## Saccharomyces cerevisiae wild-type cells: whole proteome [1-403 of 2823]

This is a label-free measurement of the proteins in lysates of wild-type baker's yeast. It was used as the control for strains lacking individual RNA-binding proteins.

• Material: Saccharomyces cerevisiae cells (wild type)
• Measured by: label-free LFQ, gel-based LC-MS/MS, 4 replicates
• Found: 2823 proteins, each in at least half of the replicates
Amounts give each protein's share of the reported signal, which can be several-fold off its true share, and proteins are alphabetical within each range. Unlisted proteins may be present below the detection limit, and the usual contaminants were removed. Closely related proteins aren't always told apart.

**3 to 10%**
Enolase 2 (ENO2) [P00925].

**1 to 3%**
Alcohol dehydrogenase 1 (ADH1) [P00330]; Pyruvate kinase 1 (CDC19) [P00549]; Elongation factor 2 (EFT1) [P32324]; Fructose-bisphosphate aldolase (FBA1) [P14540]; Phosphoglycerate mutase 1 (GPM1) [P00950]; ATP-dependent molecular chaperone HSC82 (HSC82) [P15108]; Pyruvate decarboxylase isozyme 1 (PDC1) [P06169]; Phosphoglycerate kinase (PGK1) [P00560]; Heat shock protein SSA2 (SSA2) [P10592]; Glyceraldehyde-3-phosphate dehydrogenase 3 (TDH3) [P00359]; Elongation factor 1-alpha (TEF1) [P02994].

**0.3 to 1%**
Bifunctional purine biosynthesis protein ADE17 (ADE17) [P38009]; Peroxiredoxin AHP1 (AHP1) [P38013]; Magnesium-activated aldehyde dehydrogenase, cytosolic (ALD6) [P54115]; Small ribosomal subunit protein RACK1 (ASC1) [P38011]; Enolase 1 (ENO1) [P00924]; Fatty acid synthase subunit beta (FAS1) [P07149]; Fatty acid synthase subunit alpha (FAS2) [P19097]; Glutamate--tRNA ligase, cytoplasmic (GUS1) [P46655]; Hexokinase-2 (HXK2) [P04807]; Ketol-acid reductoisomerase, mitochondrial (ILV5) [P06168]; 5-methyltetrahydropteroyltriglutamate--homocysteine methyltransferase (MET6) [P05694]; Polyadenylate-binding protein, cytoplasmic and nuclear (PAB1) [P04147]; ATP-dependent 6-phosphofructokinase subunit alpha (PFK1) [P16861]; Glucose-6-phosphate isomerase (PGI1) [P12709].
Mannose-1-phosphate guanyltransferase (PSA1) [P41940]; Large ribosomal subunit protein uL16 (RPL10) [P41805]; Large ribosomal subunit protein eL13B (RPL13B) [P40212]; Large ribosomal subunit protein eL15A (RPL15A) [P05748]; Large ribosomal subunit protein uL22A (RPL17A) [P05740]; Large ribosomal subunit protein eL21B (RPL21B) [Q12672]; Large ribosomal subunit protein eL24B (RPL24B) [P24000]; Large ribosomal subunit protein uL23 (RPL25) [P04456]; Large ribosomal subunit protein uL24B (RPL26B) [P53221]; Large ribosomal subunit protein uL15 (RPL28) [P02406]; Large ribosomal subunit protein uL3 (RPL3) [P14126]; Large ribosomal subunit protein uL4B (RPL4B) [P49626]; Large ribosomal subunit protein uL30A (RPL7A) [P05737]; Large ribosomal subunit protein eL8B (RPL8B) [P29453].
Large ribosomal subunit protein uL6B (RPL9B) [P51401]; Large ribosomal subunit protein uL10 (RPP0) [P05317]; Small ribosomal subunit protein eS12 (RPS12) [P48589]; Small ribosomal subunit protein eS17A (RPS17A/RPS17B) [P02407]; Small ribosomal subunit protein eS19A (RPS19A) [P07280]; Small ribosomal subunit protein eS1A (RPS1A) [P33442]; Small ribosomal subunit protein uS3 (RPS3) [P05750]; Small ribosomal subunit protein eS7A (RPS7A) [P26786]; Small ribosomal subunit protein eS7B (RPS7B) [P48164]; Small ribosomal subunit protein uS4B (RPS9B) [P05755]; Adenosylhomocysteinase (SAH1) [P39954]; Serine hydroxymethyltransferase, cytosolic (SHM2) [P37291]; Ribosome-associated molecular chaperone SSB2 (SSB2) [P40150]; Import motor subunit, mitochondrial (SSC1) [P0CS90].
Heat shock protein homolog SSE1 (SSE1) [P32589]; Transketolase 1 (TKL1) [P23254]; Triosephosphate isomerase (TPI1) [P00942]; Multifunctional protein URA2 (URA2) [P07259]; V-type proton ATPase catalytic subunit A (VMA1) [P17255]; RPL19A SGDID:S000002156, Chr II from 414753-414186,415261-415260, Genome Release 64-2-1, reverse complement, Verified ORF, Ribosomal 60S subunit protein L19A (YBR084C-A); RP9 (YBR181C); RPL35A SGDID:S000002350, Chr IV from 117664-117666,118158-118517, Genome Release 64-2-1, Verified ORF, Ribosomal 60S subunit protein L35A (YDL191W); RPS11A SGDID:S000002432, Chr IV from 491515-491559,491899-492324, Genome Release 64-2-1, Verified ORF, Protein component of the small (40S) ribosomal subunit (YDR025W); RPL12A SGDID:S000000780, Chr V from 53218-52721, Genome Release 64-2-1, reverse complement, Verified ORF, Ribosomal 60S subunit protein L12A (YDR418W); Elongation factor 3A (YEF3) [P16521]; RPL2B SGDID:S000001280, Chr IX from 316768-316771,317172-317932, Genome Release 64-2-1, Verified ORF, Ribosomal 60S subunit protein L2B (YFR031C-A); RPL1A SGDID:S000006141, Chr XVI from 135790-136443, Genome Release 64-2-1, Verified ORF, Ribosomal 60S subunit protein L1A (YGL135W); RP5 (YHR203C).
YIL069C; YML026C; RPS16A SGDID:S000004751, Chr XIII from 551928-551951,552496-552903, Genome Release 64-2-1, Verified ORF, Protein component of the small (40S) ribosomal subunit (YMR143W).

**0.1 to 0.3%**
Aspartate aminotransferase, cytoplasmic (AAT2) [P23542]; Acetyl-CoA carboxylase (ACC1) [Q00955]; Aconitate hydratase, mitochondrial (ACO1) [P19414]; Actin (ACT1) [P60010]; Adenylosuccinate synthetase (ADE12) [P80210]; Adenylosuccinate lyase (ADE13) [Q05911]; C-1-tetrahydrofolate synthase, cytoplasmic (ADE3) [P07245]; Bifunctional purine biosynthetic protein ADE5,7 (ADE57) [P07244]; Phosphoribosylformylglycinamidine synthase (ADE6) [P38972]; Adenylate kinase (ADK1) [P07170]; Adenosine kinase (ADO1) [P47143]; Alanine--tRNA ligase, mitochondrial (ALA1) [P40825]; Pentafunctional AROM polypeptide (ARO1) [P08566]; Aromatic/aminoadipate aminotransferase 1 (ARO8) [P53090]; Asparagine synthetase [glutamine-hydrolyzing] 1 (ASN1) [P49089]; Asparagine synthetase [glutamine-hydrolyzing] 2 (ASN2) [P49090]; ATP synthase subunit alpha, mitochondrial (ATP1) [P07251]; ATP synthase subunit beta, mitochondrial (ATP2) [P00830]; Branched-chain-amino-acid aminotransferase, mitochondrial (BAT1) [P38891]; Protein BMH1 (BMH1) [P29311]; Cell division control protein 48 (CDC48) [P25694].
Leucine--tRNA ligase, cytoplasmic (CDC60) [P26637]; Clathrin heavy chain (CHC1) [P22137]; Cofilin (COF1) [Q03048]; Peptidyl-prolyl cis-trans isomerase (CPR1) [P14832]; Cystathionine gamma-lyase (CYS3) [P31373]; Cystathionine beta-synthase (CYS4) [P32582]; Asparagine--tRNA ligase, cytoplasmic (DED81) [P38707]; Aspartate--tRNA ligase, cytoplasmic (DPS1) [P04802]; Deoxyhypusine synthase (DYS1) [P38791]; Elongation factor 1-beta (EFB1) [P32471]; Acetyl-CoA acetyltransferase (ERG10) [P41338]; Hydroxymethylglutaryl-CoA synthase (ERG13) [P54839]; Farnesyl pyrophosphate synthase (ERG20) [P08524]; Phenylalanine--tRNA ligase beta subunit (FRS1) [P15624]; Phenylalanine--tRNA ligase alpha subunit (FRS2) [P15625]; eIF-2-alpha kinase activator GCN1 (GCN1) [P33892]; NADP-specific glutamate dehydrogenase 1 (GDH1) [P07262]; Glutamine--tRNA ligase (GLN4) [P13188]; 6-phosphogluconate dehydrogenase, decarboxylating 1 (GND1) [P38720]; Glycerol-1-phosphate phosphohydrolase 1 (GPP1) [P41277]; Glycine--tRNA ligase 1, mitochondrial (GRS1) [P38088].
GTP-binding nuclear protein GSP2/CNR2 (GSP2) [P32836]; GMP synthase [glutamine-hydrolyzing] (GUA1) [P38625]; Histone H4 (HHF1) [P02309]; Histidine biosynthesis trifunctional protein (HIS4) [P00815]; Homoserine dehydrogenase (HOM6) [P31116]; Heat shock protein 104 (HSP104) [P31539]; Heat shock protein 60, mitochondrial (HSP60) [P19882]; Histone H2B.1 (HTB1/HTB2) [P02293]; Hexokinase-1 (HXK1) [P04806]; Eukaryotic translation initiation factor 5A-1 (HYP2) [P23301]; Isoleucine--tRNA ligase, cytoplasmic (ILS1) [P09436]; Dihydroxy-acid dehydratase, mitochondrial (ILV3) [P39522]; Inorganic pyrophosphatase (IPP1) [P00817]; Importin subunit beta-4 (KAP123) [P40069]; Endoplasmic reticulum chaperone BiP (KAR2) [P16474]; Lysine--tRNA ligase, cytoplasmic (KRS1) [P15180]; 3-isopropylmalate dehydratase (LEU1) [P07264]; Dihydrolipoyl dehydrogenase, mitochondrial (LPD1) [P09624]; Methionine--tRNA ligase, cytoplasmic (MES1) [P00958]; Protein MMF1, mitochondrial (MMF1) [P40185]; Obg-like ATPase 1 (OLA1) [P38219].
NADPH dehydrogenase 2 (OYE2) [Q03558]; Protein disulfide-isomerase (PDI1) [P17967]; ATP-dependent 6-phosphofructokinase subunit beta (PFK2) [P16862]; Plasma membrane ATPase 1 (PMA1/PMA2) [P05030]; Mannose-6-phosphate isomerase (PMI40) [P29952]; Non-selective voltage-gated ion channel 1 (POR1) [P04840]; Pyruvate carboxylase 2 (PYC2) [P32327]; Ribonucleoside-diphosphate reductase small chain 2 (RNR4) [P49723]; Eukaryotic translation initiation factor 3 subunit A (RPG1) [P38249]; Large ribosomal subunit protein uL5A (RPL11A/RPL11B) [P0C0W9]; Large ribosomal subunit protein eL14B (RPL14B) [P38754]; Large ribosomal subunit protein uL13A (RPL16A) [P26784]; Large ribosomal subunit protein uL13B (RPL16B) [P26785]; Large ribosomal subunit protein eL20B (RPL20B/RPL20A) [P0CX24]; Large ribosomal subunit protein eL22A (RPL22A) [P05749]; Large ribosomal subunit protein eL27A (RPL27A/RPL27B) [P0C2H6]; Large ribosomal subunit protein eL30 (RPL30) [P14120]; Large ribosomal subunit protein eL31A (RPL31A) [P0C2H8]; Large ribosomal subunit protein eL32 (RPL32) [P38061]; Large ribosomal subunit protein eL33B (RPL33B) [P41056]; Large ribosomal subunit protein eL34A (RPL34A) [P87262].
Large ribosomal subunit protein eL36B (RPL36B) [O14455]; Large ribosomal subunit protein eL38 (RPL38) [P49167]; Large ribosomal subunit protein uL18 (RPL5) [P26321]; Large ribosomal subunit protein eL6B (RPL6B) [P05739]; Small ribosomal subunit protein uS2B (RPS0B) [P46654]; Small ribosomal subunit protein uS15 (RPS13) [P05756]; Small ribosomal subunit protein uS11A (RPS14A) [P06367]; Small ribosomal subunit protein uS19 (RPS15) [Q01855]; Small ribosomal subunit protein eS1B (RPS1B) [P23248]; Small ribosomal subunit protein uS5 (RPS2) [P25443]; Small ribosomal subunit protein uS10 (RPS20) [P38701]; Small ribosomal subunit protein eS21A (RPS21A/RPS21B) [P0C0V8]; Small ribosomal subunit protein uS8B (RPS22B/RPS22A) [Q3E7Y3]; Small ribosomal subunit protein eS25A (RPS25A) [Q3E792]; Small ribosomal subunit protein eS27A (RPS27A/RPS27B) [P35997]; Small ribosomal subunit protein uS14A (RPS29A) [P41057]; Ubiquitin-ribosomal protein eS31 fusion protein (RPS31) [P05759]; Small ribosomal subunit protein uS7 (RPS5) [P26783]; S-adenosylmethionine synthase 1 (SAM1) [P10659]; Protein SCP160 (SCP160) [P06105]; Serine--tRNA ligase, cytoplasmic (SES1) [P07284].
Heat shock protein SSA1 (SSA1) [P10591]; Ribosome-associated complex subunit SSZ1 (SSZ1) [P38788]; Heat shock protein STI1 (STI1) [P15705]; Suppressor protein STM1 (STM1) [P39015]; ATP-dependent RNA helicase SUB2 (SUB2) [Q07478]; Transaldolase (TAL1) [P15019]; Glyceraldehyde-3-phosphate dehydrogenase 2 (TDH2) [P00358]; Elongation factor 1-gamma 2 (TEF4) [P36008]; Threonine synthase (THR4) [P16120]; Threonine--tRNA ligase, cytoplasmic (THS1) [P04801]; ATP-dependent RNA helicase eIF4A (TIF1) [P10081]; Tryptophan synthase (TRP5) [P00931]; Thioredoxin reductase 1 (TRR1) [P29509]; Peroxiredoxin TSA1 (TSA1) [P34760]; Transposon Ty1-JR2 Gag-Pol polyprotein (TY1B-JR2) [P47100]; Tyrosine--tRNA ligase, cytoplasmic (TYS1) [P36421]; Ubiquitin-activating enzyme E1 1 (UBA1) [P22515]; UTP--glucose-1-phosphate uridylyltransferase (UGP1) [P32861]; Dihydroorotate dehydrogenase (fumarate) (URA1) [P28272]; CTP synthase 1 (URA7) [P28274]; Valine--tRNA ligase, mitochondrial (VAS1) [P07806].
V-type proton ATPase subunit B (VMA2) [P16140]; V-type proton ATPase subunit E (VMA4) [P22203]; Vacuolar transporter chaperone complex subunit 4 (VTC4) [P47075]; Transcriptional modulator WTM1 (WTM1) [Q12363]; RPS8B SGDID:S000000904, Chr V from 363100-363702, Genome Release 64-2-1, Verified ORF, Protein component of the small (40S) ribosomal subunit (YBL072C); RPL23B SGDID:S000000919, Chr V from 396769-396810,397282-397653, Genome Release 64-2-1, Verified ORF, Ribosomal 60S subunit protein L23B (YBL087C); Arginine--tRNA ligase, cytoplasmic (YDR341C) [Q05506]; Flavohemoprotein (YHB1) [P39676]; Putative proline--tRNA ligase YHR020W (YHR020W) [P38708]; RPL42A SGDID:S000005106, Chr XIV from 331322-331325,331838-332154, Genome Release 64-2-1, Verified ORF, Ribosomal 60S subunit protein L42A (YNL162W); RPL18A SGDID:S000005480, Chr XV from 93843-93395,94402-94291, Genome Release 64-2-1, reverse complement, Verified ORF, Ribosomal 60S subunit protein L18A (YOL120C); YOR182C; RPL43A SGDID:S000006247, Chr XVI from 654166-654167,654571-654847, Genome Release 64-2-1, Verified ORF, Ribosomal 60S subunit protein L43A (YPR043W); YPR132W; Zuotin (ZUO1) [P32527].

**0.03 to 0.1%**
ARS-binding factor 2, mitochondrial (ABF2) [Q02486]; Actin-binding protein (ABP1) [P15891]; Acetyl-coenzyme A synthetase 2 (ACS2) [P52910]; Phosphoribosylaminoimidazole-succinocarboxamide synthase (ADE1) [P27616]; Phosphoribosylaminoimidazole carboxylase (ADE2) [P21264]; Alcohol dehydrogenase 3, mitochondrial (ADH3) [P07246]; NADP-dependent alcohol dehydrogenase 6 (ADH6) [Q04894]; Potassium-activated aldehyde dehydrogenase, mitochondrial (ALD4) [P46367]; Aldehyde dehydrogenase 5, mitochondrial (ALD5) [P40047]; Protein APA1 (APA1) [P16550]; Aminopeptidase 2, mitochondrial (APE2) [P32454]; Aminopeptidase Y (APE3) [P37302]; Adenine phosphoribosyltransferase 1 (APT1) [P49435]; ABC transporter ATP-binding protein ARB1 (ARB1) [P40024].
tRNA-aminoacylation cofactor ARC1 (ARC1) [P46672]; Chorismate synthase ARO2 (ARO2) [P28777]; Phospho-2-dehydro-3-deoxyheptonate aldolase, phenylalanine-inhibited (ARO3) [P14843]; Phospho-2-dehydro-3-deoxyheptonate aldolase, tyrosine-inhibited (ARO4) [P32449]; GTPase-activating protein BEM2/IPL2 (BEM2) [P39960]; Nuclear segregation protein BFR1 (BFR1) [P38934]; Elongation factor 1-gamma 1 (CAM1) [P29547]; Ornithine aminotransferase (CAR2) [P07991]; T-complex protein 1 subunit beta (CCT2) [P39076]; T-complex protein 1 subunit gamma (CCT3) [P39077]; T-complex protein 1 subunit delta (CCT4) [P39078]; T-complex protein 1 subunit epsilon (CCT5) [P40413]; T-complex protein 1 subunit zeta (CCT6) [P39079]; T-complex protein 1 subunit eta (CCT7) [P42943].
T-complex protein 1 subunit theta (CCT8) [P47079]; Eukaryotic translation initiation factor 4E (CDC33) [P07260]; Phosphatidate cytidylyltransferase (CDS1) [P38221]; Citrate synthase, mitochondrial (CIT1) [P00890]; Clustered mitochondria protein 1 (CLU1) [Q03690]; Coatomer subunit alpha (COP1) [P53622]; Carbamoyl phosphate synthase arginine-specific large chain (CPA2) [P03965]; Peptidyl-prolyl cis-trans isomerase CPR6 (CPR6) [P53691]; Exportin-1 (CRM1) [P30822]; Dihydroxyacetone kinase 1 (DAK1) [P54838]; ATP-dependent RNA helicase DBP2 (DBP2) [P24783]; ATP-dependent RNA helicase DED1 (DED1) [P06634]; D-2-hydroxyglutarate--pyruvate transhydrogenase DLD3 (DLD3) [P39976]; Cys-Gly metallodipeptidase DUG1 (DUG1) [P43616].
Nascent polypeptide-associated complex subunit beta-1 (EGD1) [Q02642]; Nascent polypeptide-associated complex subunit alpha (EGD2) [P38879]; Lanosterol 14-alpha demethylase CYP51 (ERG11) [P10614]; Sterol 24-C-methyltransferase ERG6 (ERG6) [P25087]; Long-chain-fatty-acid--CoA ligase 1 (FAA1) [P30624]; Long-chain-fatty-acid--CoA ligase 4 (FAA4) [P47912]; FK506-binding protein 1 (FPR1) [P20081]; Fumarate reductase 1 (FRD1) [P32614]; Fumarate hydratase, mitochondrial (FUM1) [P08417]; Uracil phosphoribosyltransferase (FUR1) [P18562]; 1,3-beta-glucanosyltransferase GAS1 (GAS1) [P22146]; Eukaryotic translation initiation factor 2 subunit gamma (GCD11) [P32481]; Protein GCN20 (GCN20) [P43535]; ATPase GET3 (GET3) [Q12154].
Glutamine synthetase (GLN1) [P32288]; Glutathione reductase (GLR1) [P41921]; Glutamate synthase [NADH] (GLT1) [Q12680]; Low specificity L-threonine aldolase (GLY1) [P37303]; Glycerol-3-phosphate dehydrogenase [NAD(+)] 1 (GPD1) [Q00055]; Glycerol-1-phosphate phosphohydrolase 2 (GPP2) [P40106]; Glutathione peroxidase-like peroxiredoxin 2 (GPX2) [P38143]; NADPH-dependent aldose reductase GRE3 (GRE3) [P38715]; Guanylate kinase (GUK1) [P15454]; Protein GVP36 (GVP36) [P40531]; ATP phosphoribosyltransferase (HIS1) [P00498]; Imidazole glycerol phosphate synthase hisHF (HIS7) [P33734]; Aspartate-semialdehyde dehydrogenase (HOM2) [P13663]; Protein HRI1 (HRI1) [Q05905].
10 kDa heat shock protein, mitochondrial (HSP10) [P38910]; ATP-dependent molecular chaperone HSP82 (HSP82) [P02829]; Histone H2A.1 (HTA1/HTA2) [P04911]; Histidine--tRNA ligase, mitochondrial (HTS1) [P07263]; Isocitrate dehydrogenase [NADP], mitochondrial (IDP1) [P21954]; Acetolactate synthase catalytic subunit, mitochondrial (ILV2) [P07342]; Inosine-5'-monophosphate dehydrogenase 2 (IMD2) [P38697]; Inosine-5'-monophosphate dehydrogenase 3 (IMD3) [P50095]; Oxysterol-binding protein homolog 4 (KES1) [P35844]; 2-oxoglutarate dehydrogenase, mitochondrial (KGD1) [P20967]; Dihydrolipoyllysine-residue acetyltransferase component of pyruvate dehydrogenase complex, mitochondrial (LAT1) [P12695]; Sphingolipid long chain base-responsive protein LSP1 (LSP1) [Q12230]; Homocitrate synthase, cytosolic isozyme (LYS20) [P48570]; Saccharopine dehydrogenase [NADP(+), L-glutamate-forming] (LYS9) [P38999].
NAD-dependent malic enzyme, mitochondrial (MAE1) [P36013]; Methionine aminopeptidase 1 (MAP1) [Q01662]; Multiprotein-bridging factor 1 (MBF1) [O14467]; Malate dehydrogenase, mitochondrial (MDH1) [P17505]; Midasin (MDN1) [Q12019]; Mitochondrial phosphate carrier protein (MIR1) [P23641]; C-1-tetrahydrofolate synthase, mitochondrial (MIS1) [P09440]; Diphosphomevalonate decarboxylase (MVD1) [P32377]; N-terminal acetyltransferase A complex subunit NAT1 (NAT1) [P12945]; Multisite-specific tRNA:(cytosine-C(5))-methyltransferase (NCL1) [P38205]; [NU+] prion formation protein 1 (NEW1) [Q08972]; Eukaryotic translation initiation factor 3 subunit C (NIP1) [P32497]; Nucleolar GTP-binding protein 1 (NOG1) [Q02892]; rRNA 2'-O-methyltransferase fibrillarin (NOP1) [P15646].
Nucleolar protein 56 (NOP56) [Q12460]; Nicotinate phosphoribosyltransferase (NPT1) [P39683]; Nucleoporin NSP1 (NSP1) [P14907]; Nucleoporin NUP2 (NUP2) [P32499]; Polyamine N-acetyltransferase 1 (PAA1) [Q12447]; Pyruvate dehydrogenase E1 component subunit alpha, mitochondrial (PDA1) [P16387]; Saccharopepsin (PEP4) [P07267]; ADP,ATP carrier protein 2 (PET9) [P18239]; Phosphoglucomutase 2 (PGM2) [P37012]; SRP-independent targeting protein 3 (PHO88) [P38264]; Sphingolipid long chain base-responsive protein PIL1 (PIL1) [P53252]; Proliferating cell nuclear antigen (POL30) [P15873]; Gamma-glutamyl phosphate reductase (PRO2) [P54885]; Pyrroline-5-carboxylate reductase (PRO3) [P32263].
Eukaryotic translation initiation factor 3 subunit B (PRT1) [P06103]; Polyol phosphate phosphatase PYP1 (PYP1) [P53981]; Cytochrome b-c1 complex subunit 2, mitochondrial (QCR2) [P07257]; UDP-N-acetylglucosamine pyrophosphorylase (QRI1) [P43123]; 6,7-dimethyl-8-ribityllumazine synthase (RIB4) [P50861]; Translation initiation factor RLI1 (RLI1) [Q03195]; Ran GTPase-activating protein 1 (RNA1) [P11745]; Ribonucleoside-diphosphate reductase large chain 1 (RNR1) [P21524]; Ribonucleoside-diphosphate reductase small chain 1 (RNR2) [P09938]; DNA-directed RNA polymerase I subunit RPA135 (RPA135) [P22138]; DNA-directed RNA polymerase I subunit RPA190 (RPA190) [P10964]; DNA-directed RNA polymerases I and III subunit RPAC1 (RPC40) [P07703]; Large ribosomal subunit protein eL14A (RPL14A) [P36105]; Large ribosomal subunit protein eL37A (RPL37A) [P49166].
Large ribosomal subunit protein eL6A (RPL6A) [Q02326]; Large ribosomal subunit protein eL8A (RPL8A) [P17076]; 26S proteasome regulatory subunit RPN1 (RPN1) [P38764]; 26S proteasome regulatory subunit RPN2 (RPN2) [P32565]; DNA-directed RNA polymerase II subunit RPB1 (RPO21) [P04050]; Large ribosomal subunit protein P1A (RPP1A) [P05318]; Large ribosomal subunit protein P2A (RPP2A) [P05319]; Large ribosomal subunit protein P2B (RPP2B) [P02400]; Small ribosomal subunit protein eS10A (RPS10A/RPS10B) [Q08745]; Small ribosomal subunit protein eS19B (RPS19B) [P07281]; Small ribosomal subunit protein eS26A (RPS26A) [P39938]; Small ribosomal subunit protein eS28A (RPS28A/RPS28B) [Q3E7X9]; Small ribosomal subunit protein uS14B (RPS29B) [P41058]; 26S proteasome regulatory subunit 4 homolog (RPT2) [P40327].
rRNA biogenesis protein RRP5 (RRP5) [Q05022]; Reticulon-like protein 1 (RTN1) [Q04947]; Fimbrin (SAC6) [P32599]; SEC14 cytosolic factor (SEC14) [P24280]; Coatomer subunit gamma (SEC21) [P32074]; Protein transport protein SEC31 (SEC31) [P38968]; Phosphomannomutase (SEC53) [P07283]; Phosphoserine aminotransferase (SER1) [P33330]; Small glutamine-rich tetratricopeptide repeat-containing protein 2 (SGT2) [Q12118]; Serine hydroxymethyltransferase, mitochondrial (SHM1) [P37292]; Protein SIS1 (SIS1) [P25294]; 13 kDa ribonucleoprotein-associated protein (SNU13) [P39990]; Superoxide dismutase [Cu-Zn] (SOD1) [P00445]; Superoxide dismutase [Mn], mitochondrial (SOD2) [P00447].
Spermidine synthase SPE3 (SPE3) [Q12074]; Endoplasmic reticulum transmembrane helix translocase (SPF1) [P39986]; Adenylyl cyclase-associated protein (SRV2) [P17555]; Eukaryotic translation initiation factor 2 subunit alpha (SUI2) [P20459]; Eukaryotic peptide chain release factor subunit 1 (SUP45) [P12385]; T-complex protein 1 subunit alpha (TCP1) [P12612]; Glyceraldehyde-3-phosphate dehydrogenase 1 (TDH1) [P00360]; Eukaryotic translation initiation factor 4B (TIF3) [P34167]; Eukaryotic initiation factor 4F subunit p150 (TIF4631) [P39935]; Eukaryotic translation initiation factor 5 (TIF5) [P38431]; Translationally-controlled tumor protein homolog (TMA19) [P35691]; Mitochondrial import receptor subunit TOM70 (TOM70) [P07213]; Thioredoxin-1 (TRX1) [P22217]; Thioredoxin-2 (TRX2) [P22803].
Very-long-chain enoyl-CoA reductase (TSC13) [Q99190]; Tubulin alpha-1 chain (TUB1) [P09733]; Tubulin beta chain (TUB2) [P02557]; Ubiquitin-conjugating enzyme E2 4 (UBC4) [P15731]; Dihydroorotase (URA4) [P20051]; Orotate phosphoribosyltransferase 1 (URA5) [P13298]; V-type proton ATPase subunit H (VMA13) [P41807]; Vacuolar protein sorting-associated protein 1 (VPS1) [P21576]; Vacuolar transporter chaperone complex subunit 1 (VTC1) [P40046]; Vacuolar transporter chaperone complex subunit 2 (VTC2) [P43585]; Vacuolar transporter chaperone 3 complex subunit 3 (VTC3) [Q02725]; Tryptophan--tRNA ligase, cytoplasmic (WRS1) [Q12109]; 5'-3' exoribonuclease 1 (XRN1) [P22147]; Mitochondrial protein import protein MAS5 (YDJ1) [P25491].
NADPH-dependent alpha-keto amide reductase (YDL124W) [Q07551]; Uncharacterized protein YLR179C (YLR179C) [Q06252]; Glucose-6-phosphate 1-epimerase (YMR099C) [Q03161]; NADP-dependent 3-hydroxy acid dehydrogenase (YMR226C) [Q05016]; Cysteine--tRNA ligase (YNL247W) [P53852]; Protein YOP1 (YOP1) [Q12402]; RNA annealing protein YRA1 (YRA1) [Q12159]; Ran-specific GTPase-activating protein 1 (YRB1) [P41920]; Glucose-6-phosphate 1-dehydrogenase (ZWF1) [P11412].

Enolase 2, pyruvate decarboxylase 1 and glyceraldehyde-3-phosphate dehydrogenase 3 are the most abundant proteins, in keeping with glucose fermentation. Other glycolytic enzymes, translation factors and many cytosolic ribosomal proteins fill the upper ranks.